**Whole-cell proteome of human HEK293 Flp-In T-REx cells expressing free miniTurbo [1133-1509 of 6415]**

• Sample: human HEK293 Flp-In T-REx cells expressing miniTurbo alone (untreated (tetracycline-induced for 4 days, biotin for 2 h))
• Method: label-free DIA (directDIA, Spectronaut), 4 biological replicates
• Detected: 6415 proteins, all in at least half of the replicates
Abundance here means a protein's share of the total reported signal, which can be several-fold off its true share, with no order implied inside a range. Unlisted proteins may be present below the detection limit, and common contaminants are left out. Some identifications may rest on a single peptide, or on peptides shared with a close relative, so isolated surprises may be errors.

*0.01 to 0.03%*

| Symbol | Accession | Protein name |
| --- | --- | --- |
| AAAS | Q9NRG9 | Aladin |
| ACAD10 | Q6JQN1 | Acyl-CoA dehydrogenase family member 10 |
| ACOT13 | Q9NPJ3 | Acyl-coenzyme A thioesterase 13 |
| ACOT9 | Q9Y305 | Acyl-coenzyme A thioesterase 9, mitochondrial |
| ACP1 | P24666 | Low molecular weight phosphotyrosine protein phosphatase |
| ACTL6A | O96019 | Actin-like protein 6A |
| ACTR10 | Q9NZ32 | Actin-related protein 10 |
| AIMP1 | Q12904 | Aminoacyl tRNA synthase complex-interacting multifunctional protein 1 |
| AIP | O00170 | AH receptor-interacting protein |
| AK1 | P00568 | Adenylate kinase isoenzyme 1 |
| AK4 | P27144 | Adenylate kinase 4, mitochondrial |
| AK6 | Q9Y3D8 | Adenylate kinase isoenzyme 6 |
| AKR1A1 | P14550 | Aldo-keto reductase family 1 member A1 |
| AKT1S1 | Q96B36 | Proline-rich AKT1 substrate 1 |
| AMPD2 | Q01433 | AMP deaminase 2 |
| AP3M1 | Q9Y2T2 | AP-3 complex subunit mu-1 |
| APEH | P13798 | Acylamino-acid-releasing enzyme |
| ARF6 | P62330 | ADP-ribosylation factor 6 |
| ARL8B | Q9NVJ2 | ADP-ribosylation factor-like protein 8B |
| ARPC2 | O15144 | Actin-related protein 2/3 complex subunit 2 |
| ASS1 | P00966 | Argininosuccinate synthase |
| ATP6V1E1 | P36543 | V-type proton ATPase subunit E 1 |
| ATXN10 | Q9UBB4 | Ataxin-10 |
| BABAM1 | Q9NWV8 | BRISC and BRCA1-A complex member 1 |
| BCAS2 | O75934 | Pre-mRNA-splicing factor SPF27 |
| BID | P55957 | BH3-interacting domain death agonist |
| BLOC1S2 | Q6QNY1 | Biogenesis of lysosome-related organelles complex 1 subunit 2 |
| BZW1 | Q7L1Q6 | eIF5-mimic protein 2 |
| BZW2 | Q9Y6E2 | eIF5-mimic protein 1 |
| CAP1 | Q01518 | Adenylyl cyclase-associated protein 1 |
| CAPN1 | P07384 | Calpain-1 catalytic subunit |
| CAPNS1 | P04632 | Calpain small subunit 1 |
| CARS2 | Q9HA77 | Probable cysteine--tRNA ligase, mitochondrial |
| CBX5 | P45973 | Chromobox protein homolog 5 |
| CD2AP | Q9Y5K6 | CD2-associated protein |
| CDC123 | O75794 | Translation initiation factor eIF2 assembly protein |
| CDC5L | Q99459 | Cell division cycle 5-like protein |
| CDC73 | Q6P1J9 | Parafibromin |
| CDK2AP1 | O14519 | Cyclin-dependent kinase 2-associated protein 1 |
| CDK4 | P11802 | Cyclin-dependent kinase 4 |
| CDK6 | Q00534 | Cyclin-dependent kinase 6 |
| CHMP1B | Q7LBR1 | Charged multivesicular body protein 1b |
| CHMP2A | O43633 | Charged multivesicular body protein 2a |
| CHMP4B | Q9H444 | Charged multivesicular body protein 4b |
| CHMP5 | Q9NZZ3 | Charged multivesicular body protein 5 |
| CIAO2A | Q9H5X1 | Cytosolic iron-sulfur assembly component 2A |
| CIAO2B | Q9Y3D0 | Cytosolic iron-sulfur assembly component 2B |
| CMBL | Q96DG6 | Carboxymethylenebutenolidase homolog |
| CNDP2 | Q96KP4 | Cytosolic non-specific dipeptidase |
| CNOT3 | O75175 | CCR4-NOT transcription complex subunit 3 |
| CNOT9 | Q92600 | CCR4-NOT transcription complex subunit 9 |
| CNP | P09543 | 2',3'-cyclic-nucleotide 3'-phosphodiesterase |
| CNPY3 | Q9BT09 | Protein canopy homolog 3 |
| COA6 | Q5JTJ3 | Cytochrome c oxidase assembly factor 6 homolog |
| COPS2 | P61201 | COP9 signalosome complex subunit 2 |
| COPS4 | Q9BT78 | COP9 signalosome complex subunit 4 |
| COPS6 | Q7L5N1 | COP9 signalosome complex subunit 6 |
| COQ8A | Q8NI60 | Atypical kinase COQ8A, mitochondrial |
| CPSF7 | Q8N684 | Cleavage and polyadenylation specificity factor subunit 7 |
| CPVL | Q9H3G5 | Probable serine carboxypeptidase CPVL |
| CREB1 | P16220 | Cyclic AMP-responsive element-binding protein 1 |
| CRTAP | O75718 | Cartilage-associated protein |
| CSTF1 | Q05048 | Cleavage stimulation factor subunit 1 |
| CSTF3 | Q12996 | Cleavage stimulation factor subunit 3 |
| CTBP1 | Q13363 | C-terminal-binding protein 1 |
| CUL2 | Q13617 | Cullin-2 |
| CYB5A | P00167 | Cytochrome b5 |
| CYB5R3 | P00387 | NADH-cytochrome b5 reductase 3 |
| CYP51A1 | Q16850 | Lanosterol 14-alpha demethylase |
| CZIB | Q9NWV4 | CXXC motif containing zinc binding protein |
| DAP3 | P51398 | Small ribosomal subunit protein mS29 |
| DBNL | Q9UJU6 | Drebrin-like protein |
| DBT | P11182 | Lipoamide acyltransferase component of branched-chain alpha-keto acid dehydrogenase complex, mitochondrial |
| DCTN3 | O75935 | Dynactin subunit 3 |
| DCTPP1 | Q9H773 | dCTP pyrophosphatase 1 |
| DDI2 | Q5TDH0 | Protein DDI1 homolog 2 |
| DDX23 | Q9BUQ8 | Probable ATP-dependent RNA helicase DDX23 |
| DDX54 | Q8TDD1 | ATP-dependent RNA helicase DDX54 |
| DENR | O43583 | Density-regulated protein |
| DFFA | O00273 | DNA fragmentation factor subunit alpha |
| DIABLO | Q9NR28 | Diablo IAP-binding mitochondrial protein |
| DMAC1 | Q96GE9 | Distal membrane-arm assembly complex protein 1 |
| DNAAF5 | Q86Y56 | Dynein axonemal assembly factor 5 |
| DNAJB1 | P25685 | DnaJ homolog subfamily B member 1 |
| DNM1L | O00429 | Dynamin-1-like protein |
| DPH5 | Q9H2P9 | Diphthine methyl ester synthase |
| DPYSL5 | Q9BPU6 | Dihydropyrimidinase-related protein 5 |
| DRG2 | P55039 | Developmentally-regulated GTP-binding protein 2 |
| DYNC1LI1 | Q9Y6G9 | Cytoplasmic dynein 1 light intermediate chain 1 |
| EEF1B2 | P24534 | Elongation factor 1-beta |
| EIF1 | P41567 | Eukaryotic translation initiation factor 1 |
| EIF2B3 | Q9NR50 | Translation initiation factor eIF2B subunit gamma |
| EIF2B4 | Q9UI10 | Translation initiation factor eIF2B subunit delta |
| EIF2S2 | P20042 | Eukaryotic translation initiation factor 2 subunit 2 |
| EIF4E2 | O60573 | Eukaryotic translation initiation factor 4E type 2 |
| ELMO1 | Q92556 | Engulfment and cell motility protein 1 |
| ELOC | Q15369 | Elongin-C |
| EMC1 | Q8N766 | ER membrane protein complex subunit 1 |
| EMD | P50402 | Emerin |
| ENY2 | Q9NPA8 | Transcription and mRNA export factor ENY2 |
| ERI3 | O43414 | ERI1 exoribonuclease 3 |
| ERP44 | Q9BS26 | Endoplasmic reticulum resident protein 44 |
| EXOSC6 | Q5RKV6 | Exosome complex component MTR3 |
| EXOSC9 | Q06265 | Exosome complex component RRP45 |
| FAF1 | Q9UNN5 | FAS-associated factor 1 |
| FAM162A | Q96A26 | Protein FAM162A |
| FARSA | Q9Y285 | Phenylalanine--tRNA ligase alpha subunit |
| FDFT1 | P37268 | Squalene synthase |
| FKBP8 | Q14318 | Peptidyl-prolyl cis-trans isomerase FKBP8 |
| FLOT2 | Q14254 | Flotillin-2 |
| GAMT | Q14353 | Guanidinoacetate N-methyltransferase |
| GCHFR | P30047 | GTP cyclohydrolase 1 feedback regulatory protein |
| GCSH | P23434 | Glycine cleavage system H protein, mitochondrial |
| GET3 | O43681 | ATPase GET3 |
| GGH | Q92820 | Gamma-glutamyl hydrolase |
| GLA | P06280 | Alpha-galactosidase A |
| GLRX3 | O76003 | Glutaredoxin-3 |
| GLS | O94925 | Glutaminase kidney isoform, mitochondrial |
| GMPPB | Q9Y5P6 | Mannose-1-phosphate guanylyltransferase catalytic subunit beta |
| GNL1 | P36915 | Guanine nucleotide-binding protein-like 1 |
| GNL3 | Q9BVP2 | Guanine nucleotide-binding protein-like 3 |
| GOLPH3 | Q9H4A6 | Golgi phosphoprotein 3 |
| GSTK1 | Q9Y2Q3 | Glutathione S-transferase kappa 1 |
| GSTM3 | P21266 | Glutathione S-transferase Mu 3 |
| HARS1 | P12081 | Histidine--tRNA ligase, cytoplasmic |
| HCFC1 | P51610 | Host cell factor 1 |
| HEXIM1 | O94992 | Protein HEXIM1 |
| HIBADH | P31937 | 3-hydroxyisobutyrate dehydrogenase, mitochondrial |
| HIKESHI | Q53FT3 | Protein Hikeshi |
| HNRNPA2B1 | P22626 | Heterogeneous nuclear ribonucleoproteins A2/B1 |
| HNRNPAB | Q99729 | Heterogeneous nuclear ribonucleoprotein A/B |
| HNRNPUL2 | Q1KMD3 | Heterogeneous nuclear ribonucleoprotein U-like protein 2 |
| HSPA6 | P17066 | Heat shock 70 kDa protein 6 |
| HYOU1 | Q9Y4L1 | Hypoxia up-regulated protein 1 |
| IARS2 | Q9NSE4 | Isoleucine--tRNA ligase, mitochondrial |
| IDE | P14735 | Insulin-degrading enzyme |
| IDH2 | P48735 | Isocitrate dehydrogenase [NADP], mitochondrial |
| IDH3B | O43837 | Isocitrate dehydrogenase [NAD] subunit beta, mitochondrial |
| ILF3 | Q12906 | Interleukin enhancer-binding factor 3 |
| ILKAP | Q9H0C8 | Integrin-linked kinase-associated serine/threonine phosphatase 2C |
| ILVBL | A1L0T0 | 2-hydroxyacyl-CoA lyase 2 |
| IMPA1 | P29218 | Inositol monophosphatase 1 |
| IRGQ | Q8WZA9 | Immunity-related GTPase family Q protein |
| ISOC2 | Q96AB3 | Isochorismatase domain-containing protein 2 |
| ITGB1 | P05556 | Integrin beta-1 |
| JTB | O76095 | Protein JTB |
| KARS1 | Q15046 | Lysine--tRNA ligase |
| KHDRBS1 | Q07666 | KH domain-containing, RNA-binding, signal transduction-associated protein 1 |
| KIF2C | Q99661 | Kinesin-like protein KIF2C |
| KPNA3 | O00505 | Importin subunit alpha-4 |
| LARP1 | Q6PKG0 | La-related protein 1 |
| LARP4B | Q92615 | La-related protein 4B |
| LDAH | Q9H6V9 | Lipid droplet-associated hydrolase |
| LGALS3BP | Q08380 | Galectin-3-binding protein |
| LIN52 | Q52LA3 | Protein lin-52 homolog |
| LLPH | Q9BRT6 | Protein LLP homolog |
| LONP1 | P36776 | Lon protease homolog, mitochondrial |
| LSM14A | Q8ND56 | Protein LSM14 homolog A |
| LSR | Q86X29 | Lipolysis-stimulated lipoprotein receptor |
| LYPLA2 | O95372 | Acyl-protein thioesterase 2 |
| M6PR | P20645 | Cation-dependent mannose-6-phosphate receptor |
| MAIP1 | Q8WWC4 | m-AAA protease-interacting protein 1, mitochondrial |
| MANF | P55145 | Mesencephalic astrocyte-derived neurotrophic factor |
| MAPK1 | P28482 | Mitogen-activated protein kinase 1 |
| MAZ | P56270 | Myc-associated zinc finger protein |
| MCRIP1 | C9JLW8 | Mapk-regulated corepressor-interacting protein 1 |
| MIX23 | Q4VC31 | Protein MIX23 |
| MLF2 | Q15773 | Myeloid leukemia factor 2 |
| MOCS2 | O96033 | Molybdopterin synthase sulfur carrier subunit |
| MRI1 | Q9BV20 | Methylthioribose-1-phosphate isomerase |
| MRPL10 | Q7Z7H8 | Large ribosomal subunit protein uL10m |
| MRPL13 | Q9BYD1 | Large ribosomal subunit protein uL13m |
| MRPL18 | Q9H0U6 | Large ribosomal subunit protein uL18m |
| MRPL20 | Q9BYC9 | Large ribosomal subunit protein bL20m |
| MRPL34 | Q9BQ48 | Large ribosomal subunit protein bL34m |
| MRPL4 | Q9BYD3 | Large ribosomal subunit protein uL4m |
| MRPL42 | Q9Y6G3 | Large ribosomal subunit protein mL42 |
| MRPL43 | Q8N983 | Large ribosomal subunit protein mL43 |
| MRPL44 | Q9H9J2 | Large ribosomal subunit protein mL44 |
| MRPL48 | Q96GC5 | Large ribosomal subunit protein mL48 |
| MRPL50 | Q8N5N7 | Large ribosomal subunit protein mL50 |
| MRPS14 | O60783 | Small ribosomal subunit protein uS14m |
| MRPS2 | Q9Y399 | Small ribosomal subunit protein uS2m |
| MRPS22 | P82650 | Small ribosomal subunit protein mS22 |
| MSH6 | P52701 | DNA mismatch repair protein Msh6 |
| MSN | P26038 | Moesin |
| MTAP | Q13126 | S-methyl-5'-thioadenosine phosphorylase |
| MTDH | Q86UE4 | Protein LYRIC |
| MTREX | P42285 | Exosome RNA helicase MTR4 |
| MYBBP1A | Q9BQG0 | Myb-binding protein 1A |
| MZT2B | Q6NZ67 | Mitotic-spindle organizing protein 2B |
| NAE1 | Q13564 | NEDD8-activating enzyme E1 regulatory subunit |
| NAF1 | Q96HR8 | H/ACA ribonucleoprotein complex non-core subunit NAF1 |
| NANS | Q9NR45 | N-acetylneuraminate-9-phosphate synthase |
| NCAPD2 | Q15021 | Condensin complex subunit 1 |
| NCAPH | Q15003 | Condensin complex subunit 2 |
| NCBP1 | Q09161 | Nuclear cap-binding protein subunit 1 |
| NCBP2 | P52298 | Nuclear cap-binding protein subunit 2 |
| NCL | P19338 | Nucleolin |
| NDRG3 | Q9UGV2 | Protein NDRG3 |
| NDUFB11 | Q9NX14 | NADH dehydrogenase [ubiquinone] 1 beta subcomplex subunit 11, mitochondrial |
| NDUFB4 | O95168 | NADH dehydrogenase [ubiquinone] 1 beta subcomplex subunit 4 |
| NDUFB9 | Q9Y6M9 | NADH dehydrogenase [ubiquinone] 1 beta subcomplex subunit 9 |
| NDUFS2 | O75306 | NADH dehydrogenase [ubiquinone] iron-sulfur protein 2, mitochondrial |
| NDUFS6 | O75380 | NADH dehydrogenase [ubiquinone] iron-sulfur protein 6, mitochondrial |
| NFU1 | Q9UMS0 | NFU1 iron-sulfur cluster scaffold homolog, mitochondrial |
| NFYC | Q13952 | Nuclear transcription factor Y subunit gamma |
| NLE1 | Q9NVX2 | Notchless protein homolog 1 |
| NME3 | Q13232 | Nucleoside diphosphate kinase 3 |
| NNT | Q13423 | NAD(P) transhydrogenase, mitochondrial |
| NOP58 | Q9Y2X3 | Nucleolar protein 58 |
| NSF | P46459 | Vesicle-fusing ATPase |
| NT5DC1 | Q5TFE4 | 5'-nucleotidase domain-containing protein 1 |
| NT5DC2 | Q9H857 | 5'-nucleotidase domain-containing protein 2 |
| NUDC | Q9Y266 | Nuclear migration protein nudC |
| NUFIP2 | Q7Z417 | FMR1-interacting protein NUFIP2 |
| NUP35 | Q8NFH5 | Nucleoporin NUP35 |
| NUP43 | Q8NFH3 | Nucleoporin Nup43 |
| NUP62 | P37198 | Nuclear pore glycoprotein p62 |
| PACSIN2 | Q9UNF0 | Protein kinase C and casein kinase substrate in neurons protein 2 |
| PAFAH1B2 | P68402 | Platelet-activating factor acetylhydrolase IB subunit alpha2 |
| PCBD1 | P61457 | Pterin-4-alpha-carbinolamine dehydratase |
| PDCD2L | Q9BRP1 | Programmed cell death protein 2-like |
| PDIA4 | P13667 | Protein disulfide-isomerase A4 |
| PDXP | Q96GD0 | Chronophin |
| PFKM | P08237 | ATP-dependent 6-phosphofructokinase, muscle type |
| PGM2 | Q96G03 | Phosphopentomutase |
| PM20D2 | Q8IYS1 | Xaa-Arg dipeptidase |
| PMVK | Q15126 | Phosphomevalonate kinase |
| POLDIP2 | Q9Y2S7 | Polymerase delta-interacting protein 2 |
| POLE3 | Q9NRF9 | DNA polymerase epsilon subunit 3 |
| POLR1C | O15160 | DNA-directed RNA polymerases I and III subunit RPAC1 |
| POLR1D | Q9Y2S0 | DNA-directed RNA polymerases I and III subunit RPAC2 |
| POLR2E | P19388 | DNA-directed RNA polymerases I, II, and III subunit RPABC1 |
| PPID | Q08752 | Peptidyl-prolyl cis-trans isomerase D |
| PPIH | O43447 | Peptidyl-prolyl cis-trans isomerase H |
| PPM1G | O15355 | Protein phosphatase 1G |
| PPP5C | P53041 | Serine/threonine-protein phosphatase 5 |
| PPP6C | O00743 | Serine/threonine-protein phosphatase 6 catalytic subunit |
| PPT2 | Q9UMR5 | Lysosomal thioesterase PPT2 |
| PRDX4 | Q13162 | Peroxiredoxin-4 |
| PREP | P48147 | Prolyl endopeptidase |
| PSAP | P07602 | Prosaposin |
| PSMB7 | Q99436 | Proteasome subunit beta type-7 |
| PSMC4 | P43686 | 26S proteasome regulatory subunit 6B |
| PSME2 | Q9UL46 | Proteasome activator complex subunit 2 |
| PSMG1 | O95456 | Proteasome assembly chaperone 1 |
| PSMG2 | Q969U7 | Proteasome assembly chaperone 2 |
| PSPH | P78330 | Phosphoserine phosphatase |
| PTPN11 | Q06124 | Tyrosine-protein phosphatase non-receptor type 11 |
| PYCR2 | Q96C36 | Pyrroline-5-carboxylate reductase 2 |
| PYGL | P06737 | Glycogen phosphorylase, liver form |
| RAB1A | P62820 | Ras-related protein Rab-1A |
| RAB21 | Q9UL25 | Ras-related protein Rab-21 |
| RABAC1 | Q9UI14 | Prenylated Rab acceptor protein 1 |
| RABIF | P47224 | Guanine nucleotide exchange factor MSS4 |
| RAD23A | P54725 | UV excision repair protein RAD23 homolog A |
| RAE1 | P78406 | mRNA export factor RAE1 |
| RAVER1 | Q8IY67 | Ribonucleoprotein PTB-binding 1 |
| RBBP5 | Q15291 | Retinoblastoma-binding protein 5 |
| RBM10 | P98175 | RNA-binding protein 10 |
| RBM4 | Q9BWF3 | RNA-binding protein 4 |
| RDX | P35241 | Radixin |
| RECQL | P46063 | ATP-dependent DNA helicase Q1 |
| REEP5 | Q00765 | Receptor expression-enhancing protein 5 |
| RER1 | O15258 | Protein RER1 |
| RFC2 | P35250 | Replication factor C subunit 2 |
| RFC5 | P40937 | Replication factor C subunit 5 |
| RNF126 | Q9BV68 | E3 ubiquitin-protein ligase RNF126 |
| RNF185 | Q96GF1 | E3 ubiquitin-protein ligase RNF185 |
| RO60 | P10155 | RNA-binding protein RO60 |
| RPL5 | P46777 | Large ribosomal subunit protein uL18 |
| RPS19 | P39019 | Small ribosomal subunit protein eS19 |
| RPS24 | P62847 | Small ribosomal subunit protein eS24 |
| RPS27A | P62979 | Ubiquitin-ribosomal protein eS31 fusion protein |
| RPS6 | P62753 | Small ribosomal subunit protein eS6 |
| RTCA | O00442 | RNA 3'-terminal phosphate cyclase |
| RTF1 | Q92541 | RNA polymerase-associated protein RTF1 homolog |
| SARNP | P82979 | SAP domain-containing ribonucleoprotein |
| SARS1 | P49591 | Serine--tRNA ligase, cytoplasmic |
| SCO1 | O75880 | Protein SCO1 homolog, mitochondrial |
| SDCBP | O00560 | Syntenin-1 |
| SDHC | Q99643 | Succinate dehydrogenase cytochrome b560 subunit, mitochondrial |
| SEPTIN11 | Q9NVA2 | Septin-11 |
| SEPTIN7 | Q16181 | Septin-7 |
| SF3A2 | Q15428 | Splicing factor 3A subunit 2 |
| SF3A3 | Q12874 | Splicing factor 3A subunit 3 |
| SF3B1 | O75533 | Splicing factor 3B subunit 1 |
| SGTA | O43765 | Small glutamine-rich tetratricopeptide repeat-containing protein alpha |
| SH3BGRL | O75368 | Adapter SH3BGRL |
| SHMT1 | P34896 | Serine hydroxymethyltransferase, cytosolic |
| SLC16A1 | P53985 | Monocarboxylate transporter 1 |
| SLC1A5 | Q15758 | Neutral amino acid transporter B(0) |
| SLC25A10 | Q9UBX3 | Mitochondrial dicarboxylate carrier |
| SLC25A6 | P12236 | ADP/ATP translocase 3 |
| SLC37A4 | O43826 | Glucose-6-phosphate exchanger SLC37A4 |
| SLX9 | Q9NSI2 | Ribosome biogenesis protein SLX9 homolog |
| SMC1A | Q14683 | Structural maintenance of chromosomes protein 1A |
| SMC3 | Q9UQE7 | Structural maintenance of chromosomes protein 3 |
| SMC4 | Q9NTJ3 | Structural maintenance of chromosomes protein 4 |
| SMN1 | Q16637 | Survival motor neuron protein |
| SMU1 | Q2TAY7 | WD40 repeat-containing protein SMU1 |
| SNCA | P37840 | Alpha-synuclein |
| SNRNP27 | Q8WVK2 | U4/U6.U5 small nuclear ribonucleoprotein 27 kDa protein |
| SNRPD3 | P62318 | Small nuclear ribonucleoprotein Sm D3 |
| SNW1 | Q13573 | SNW domain-containing protein 1 |
| SNX2 | O60749 | Sorting nexin-2 |
| SORD | Q00796 | Sorbitol dehydrogenase |
| SPC24 | Q8NBT2 | Kinetochore protein Spc24 |
| SPCS1 | Q9Y6A9 | Signal peptidase complex subunit 1 |
| SPPL2A | Q8TCT8 | Signal peptide peptidase-like 2A |
| SPRYD4 | Q8WW59 | SPRY domain-containing protein 4 |
| SRM | P19623 | Spermidine synthase |
| SRP14 | P37108 | Signal recognition particle 14 kDa protein |
| SRP68 | Q9UHB9 | Signal recognition particle subunit SRP68 |
| SRP72 | O76094 | Signal recognition particle subunit SRP72 |
| SRPRB | Q9Y5M8 | Signal recognition particle receptor subunit beta |
| SRSF11 | Q05519 | Serine/arginine-rich splicing factor 11 |
| SSNA1 | O43805 | Microtubule nucleation factor SSNA1 |
| SSR4 | P51571 | Translocon-associated protein subunit delta |
| STAM | Q92783 | Signal transducing adapter molecule 1 |
| STK26 | Q9P289 | Serine/threonine-protein kinase 26 |
| STUB1 | Q9UNE7 | E3 ubiquitin-protein ligase CHIP |
| STX7 | O15400 | Syntaxin-7 |
| SUMF2 | Q8NBJ7 | Inactive C-alpha-formylglycine-generating enzyme 2 |
| SUPT16H | Q9Y5B9 | FACT complex subunit SPT16 |
| SUPT5H | O00267 | Transcription elongation factor SPT5 |
| TACO1 | Q9BSH4 | Translational activator of cytochrome c oxidase 1 |
| TAGLN2 | P37802 | Transgelin-2 |
| TAPBP | O15533 | Tapasin |
| THRAP3 | Q9Y2W1 | Thyroid hormone receptor-associated protein 3 |
| TIMM8A | O60220 | Mitochondrial import inner membrane translocase subunit Tim8 A |
| TIPRL | O75663 | TIP41-like protein |
| TK1 | P04183 | Thymidine kinase, cytosolic |
| TM9SF3 | Q9HD45 | Transmembrane 9 superfamily member 3 |
| TMED10 | P49755 | Transmembrane emp24 domain-containing protein 10 |
| TMED4 | Q7Z7H5 | Transmembrane emp24 domain-containing protein 4 |
| TMEM115 | Q12893 | Transmembrane protein 115 |
| TMEM256 | Q8N2U0 | Transmembrane protein 256 |
| TMEM50A | O95807 | Transmembrane protein 50A |
| TMEM65 | Q6PI78 | Transmembrane protein 65 |
| TMEM97 | Q5BJF2 | Sigma intracellular receptor 2 |
| TOMM34 | Q15785 | Mitochondrial import receptor subunit TOM34 |
| TPD52L2 | O43399 | Tumor protein D54 |
| TPP2 | P29144 | Tripeptidyl-peptidase 2 |
| TRIM23 | P36406 | E3 ubiquitin-protein ligase TRIM23 |
| TRMT10C | Q7L0Y3 | tRNA methyltransferase 10 homolog C |
| TSFM | P43897 | Elongation factor Ts, mitochondrial |
| TSPAN14 | Q8NG11 | Tetraspanin-14 |
| TST | Q16762 | Thiosulfate sulfurtransferase |
| TXLNA | P40222 | Alpha-taxilin |
| TXNL1 | O43396 | Thioredoxin-like protein 1 |
| TXNRD1 | Q16881 | Thioredoxin reductase 1, cytoplasmic |
| U2SURP | O15042 | U2 snRNP-associated SURP motif-containing protein |
| UAP1 | Q16222 | UDP-N-acetylhexosamine pyrophosphorylase |
| UBE2I | P63279 | SUMO-conjugating enzyme UBC9 |
| UBE2T | Q9NPD8 | Ubiquitin-conjugating enzyme E2 T |
| UBFD1 | O14562 | Ubiquitin domain-containing protein UBFD1 |
| UBL4A | P11441 | Ubiquitin-like protein 4A |
| UBLCP1 | Q8WVY7 | Ubiquitin-like domain-containing CTD phosphatase 1 |
| UBQLN2 | Q9UHD9 | Ubiquilin-2 |
| UCHL5 | Q9Y5K5 | Ubiquitin carboxyl-terminal hydrolase isozyme L5 |
| UPF1 | Q92900 | Regulator of nonsense transcripts 1 |
| USP10 | Q14694 | Ubiquitin carboxyl-terminal hydrolase 10 |
| USP39 | Q53GS9 | Ubiquitin carboxyl-terminal hydrolase 39 |
| VAMP2 | P63027 | Vesicle-associated membrane protein 2 |
| VAPB | O95292 | Vesicle-associated membrane protein-associated protein B/C |
| VAT1 | Q99536 | Synaptic vesicle membrane protein VAT-1 homolog |
| VRK1 | Q99986 | Serine/threonine-protein kinase VRK1 |
| VRK2 | Q86Y07 | Serine/threonine-protein kinase VRK2 |
| WDR1 | O75083 | WD repeat-containing protein 1 |
| XPO7 | Q9UIA9 | Exportin-7 |
| XPOT | O43592 | Exportin-T |
| XRN2 | Q9H0D6 | 5'-3' exoribonuclease 2 |
| YRDC | Q86U90 | Threonylcarbamoyl-AMP synthase |
| ZMPSTE24 | O75844 | CAAX prenyl protease 1 homolog |
| ZYX | Q15942 | Zyxin |